== Staphylococcus aureus SAUSA300_1890 Staphopain A ==

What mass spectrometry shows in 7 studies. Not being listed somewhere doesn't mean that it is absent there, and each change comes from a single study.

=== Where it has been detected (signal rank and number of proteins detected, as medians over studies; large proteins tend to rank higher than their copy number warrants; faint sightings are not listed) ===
- cultured cells; #880 of 1400 (4 studies, 200 to 1100)

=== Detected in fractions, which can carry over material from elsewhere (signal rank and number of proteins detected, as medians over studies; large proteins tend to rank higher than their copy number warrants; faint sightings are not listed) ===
- cultured cells, culture medium; #10 of 950 (2 studies, 7 to 14)

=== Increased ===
- 500 µM 2,2-dipyridyl (6 h) vs untreated — Staphylococcus aureus USA300 LAC wild-type cells grown in TSB — 5.3x (n=3)
- 6 µM L15 (5 h) vs DMSO — Staphylococcus aureus USA300 Lac (JE2) cells — 4.2x (n=4)
- 6 h vs 3 h of growth — cells of Staphylococcus aureus USA300 LAC grown in TSB — 1.8x (n=4)
- 6 h vs 3 h of growth — secreted proteins from Staphylococcus aureus USA300 LAC cultures grown in TSB — 2x (n=4)
- growth in milk vs growth on BHI — Staphylococcus aureus JE2 (MRSA) cultures grown on agar — 2.1x (n=5)
- growth in milk vs growth on bovine serum — Staphylococcus aureus JE2 (MRSA) cultures grown on agar — 22x (n=5)

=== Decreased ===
- Stk1 (pknB) disruption vs control sdrE disruption — Staphylococcus aureus USA300 JE2 transposon mutants grown overnight in Todd Hewitt broth — 2x (n=4)
- xdrA mutant vs wild type, stationary phase (15 h) — secreted proteins (TCA-precipitated culture supernatant) of Staphylococcus aureus USA300 LAC grown in TSB for 15 h — 1.7x (n=3)
- 16 h vs 3 h of growth — secreted proteins from Staphylococcus aureus USA300 LAC cultures grown in TSB — 1.7x (n=4)
- growth on bovine serum vs growth on BHI — Staphylococcus aureus JE2 (MRSA) cultures grown on agar — 9.6x (n=5)

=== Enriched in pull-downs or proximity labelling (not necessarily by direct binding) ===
- probe A-PM-P1 10 µM vs DMSO — probe-labelled Staphylococcus aureus USA300 cells, avidin pull-down — 20x (n=4)
- probe A-PM-P1 50 µM vs DMSO — probe-labelled Staphylococcus aureus USA300 cells, avidin pull-down — 78x (n=4)
- probe A-PM-P2 50 µM vs DMSO — probe-labelled Staphylococcus aureus USA300 cells, avidin pull-down — 6.5x (n=4)
- probe Cl-PM-P1 1 µM vs DMSO — probe-labelled Staphylococcus aureus USA300 cells, avidin pull-down — 92x (n=4)
- probe Cl-PM-P1 10 µM vs DMSO — probe-labelled Staphylococcus aureus USA300 cells, avidin pull-down — 290x (n=4)